## Mus musculus TERF1-interacting nuclear factor 2 (Tinf2)

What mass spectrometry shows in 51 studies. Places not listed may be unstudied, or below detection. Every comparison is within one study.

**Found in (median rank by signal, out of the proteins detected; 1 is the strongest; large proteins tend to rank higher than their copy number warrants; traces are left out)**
* MIN6 cells; rank 2700 of 8300 (1 study)
* retinal progenitor cells; rank 2000 of 4700 (1 study)
* MII oocytes; rank 2200 of 5200 (2 studies, 1400 to 3000)
* activated B cells; rank 3300 of 7800 (2 studies, 2200 to 4400)
* neural progenitor cells; rank 3200 of 6300 (1 study)
* late 1-cell embryo; rank 3000 of 5200 (2 studies, 2400 to 3600)
* NIH-3T3 cells; rank 3100 of 5700 (1 study)
* immortalized bone marrow-derived macrophages; rank 2900 of 4900 (1 study)
* cytotoxic T cells; rank 3800 of 6800 (2 studies, 3400 to 4200)
* B cells; rank 4000 of 7200 (2 studies, 3500 to 4500)
* mIMCD3 cells; rank 3500 of 5500 (1 study)
* embryonic stem cells; rank 4300 of 7200 (7 studies, 3000 to 4500)
* testis; rank 4700 of 8400 (3 studies, 3500 to 5400)
* MutuDC cells; rank 4200 of 6400 (1 study)
* CD8 T cells; rank 4400 of 6600 (3 studies, 4000 to 4600)
* thymus; rank 4900 of 8000 (1 study)
* T cells; rank 4900 of 7400 (1 study)
* CD4+ T cells; rank 4900 of 7200 (2 studies, 4800 to 4900)
* embryonic fibroblasts; rank 5200 of 8000 (2 studies, 5200 to 5300)
* spleen; rank 5600 of 8700 (2 studies, 5500 to 5700)
* hepatoma cells; rank 6000 of 8600 (1 study)

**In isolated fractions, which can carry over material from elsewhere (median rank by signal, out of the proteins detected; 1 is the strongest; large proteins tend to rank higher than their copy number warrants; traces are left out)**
* pluripotent stem cells, chromatin; rank 1100 of 5600 (1 study)
* embryonic stem cells, chromatin; rank 1300 of 6100 (2 studies, 870 to 1800)

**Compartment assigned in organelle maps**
* nucleus; liver

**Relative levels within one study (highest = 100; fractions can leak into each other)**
* fractions of neural stem cells: nucleus 100, whole 33, cytosol 13

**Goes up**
* CYLD-deficient vs wild-type, day 4 of reprogramming, in mouse embryonic fibroblasts and early iPSC colonies during reprogramming with Yamanaka factors: 1.6-fold (n=3)
* day 3 vs day 0 of reprogramming, CYLD-deficient, in mouse embryonic fibroblasts and early iPSC colonies during reprogramming with Yamanaka factors: 1.5-fold (n=3)
* Clpp knockout plus Lonp1 knockdown vs control, in immortalized mouse embryonic fibroblasts: quantified only in CLPP KO + LONP1 KD (n=3)
* Lonp1 siRNA knockdown vs non-targeting siRNA, both in Clpp knockout cells, in immortalized mouse embryonic fibroblasts: quantified only in CLPP KO + LONP1 KD (n=3)

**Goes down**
* Myc knockout vs control, in splenic follicular B cells from mice, sorted and activated in culture with anti-IgM and IL-4 for 24 h: 1.7-fold (n=3)
* activated vs naive, in primary B cells from mouse lymph nodes: 2-fold (n=3)
* anti-CD40 + IL-4 (40 h) vs naive, in B cells purified from lymph nodes of adult C57BL/6 mice: 1.7-fold (n=3)
* FOXK1 overexpression vs empty vector, both activated with CD3/CD28 for 48 h, in primary CD4+ T cells from mice transduced with a Foxk1 vector vs primary CD4+ T cells from mice transduced with an empty vector: 1.5-fold (n=4)
* CD3/CD28 activation for 24 h vs non-stimulated, empty vector, in primary CD4+ T cells from mice transduced with an empty vector: 1.6-fold (n=4)
* CD3/CD28 activation for 48 h vs non-stimulated, empty vector, in primary CD4+ T cells from mice transduced with an empty vector: 1.7-fold (n=4)
* Usp30 knockout vs wild type, both restimulated with anti-CD3 for 4.5 h plus cycloheximide, in in vitro activated cytotoxic T lymphocytes from mouse, maintained in IL-2: 1.9-fold (n=4)
* Ctu1 knockout vs control, both with 50 nM rapamycin, in mouse EPP2 pancreatic cancer cells with doxycycline-induced Cas9: 1.5-fold (n=5)
* Elp3 knockout vs control, both with 50 nM rapamycin, in mouse EPP2 pancreatic cancer cells with doxycycline-induced Cas9: 1.5-fold (n=5)
* late 2-cell embryo vs late 1-cell embryo, in mouse oocytes and preimplantation embryos: 2.4-fold (n=3)
* IgE and IL-4 vs untreated, in cultured primary mouse mast cells: 2.2-fold (n=4)
* IgE, IL-4 and IL-33 vs untreated, in cultured primary mouse mast cells: 1.8-fold (n=4)
* 4F mini-oocytes (day 21) vs in vivo fully grown oocytes, in oocyte-like cells (mini-oocytes) induced in culture from mouse embryonic stem cells vs fully grown oocytes collected from ovaries of mice: 3.1-fold (n=3)
* 8F mini-oocytes (day 21) vs in vivo fully grown oocytes, in oocyte-like cells (mini-oocytes) induced in culture from mouse embryonic stem cells vs fully grown oocytes collected from ovaries of mice: 4-fold (n=3)
* early pachytene vs zygotene spermatocytes, in sorted male germ cells from mouse testis: 2-fold (n=3)

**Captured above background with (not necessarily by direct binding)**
* CBX1 reader-BASU pull-down vs nuclear BASU alone, in streptavidin pull-downs of nuclear lysates from mouse embryonic stem cells expressing BASU-tagged constructs: quantified only in CBX1 reader (n=4)
* H3K9me3-targeted ProtA-Turbo vs IgG-targeted control, in Suv39h1/2 double knockout cells, in streptavidin pull-downs after antibody-targeted ProtA-Turbo biotinylation in mouse embryonic stem cells: 2.7-fold (n=3)
* TRF2 ChIP vs IgG ChIP, in ChIP pull-downs of crosslinked chromatin from mouse R1E embryonic stem cells: quantified only in TRF2 ChIP (n=4)
* TRF2 ChIP vs IgG ChIP, in ChIP pull-downs of crosslinked chromatin from mouse liver: quantified only in TRF2 ChIP (n=4)

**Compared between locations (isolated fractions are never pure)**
* nucleus vs whole cell input, in mouse neural stem cells: 3.1-fold higher (n=4)
* nucleus vs cytosol, in mouse neural stem cells: 7.4-fold higher (n=4)